Ninjurin-1 (Ninj1), Rattus norvegicus

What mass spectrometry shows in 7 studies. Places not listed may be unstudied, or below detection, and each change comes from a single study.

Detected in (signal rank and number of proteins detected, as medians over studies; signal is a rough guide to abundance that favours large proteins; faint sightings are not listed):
- liver — rank 2000 of 4100 (3 studies, 1300 to 3000)
- glomerulus — rank 3600 of 6200 (1 study)
- kidney tubules — rank 3900 of 5900 (1 study)

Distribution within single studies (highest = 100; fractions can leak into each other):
- microvascular fragment spheroids 100, angiotumoroids 75, tumor cell spheroids 21

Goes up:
- angiotumoroid (tumor cells plus microvascular fragments) vs tumor cell spheroid [angiotumoroids of primary rat breast tumor cells co-cultured with adipose-derived microvascular fragments in low-attachment culture vs spheroids of primary rat breast tumor cells grown in low-attachment culture]: 3.3× (n=4)
- iE-DAP (24 h) vs untreated [rat alveolar macrophage NR8383 cells]: 2.4× (n=4)

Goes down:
- 3 days of differentiation vs undifferentiated myoblasts [membrane-enriched fraction of rat L6 myoblast cell line differentiated into myotubes]: 1.3× (n=3)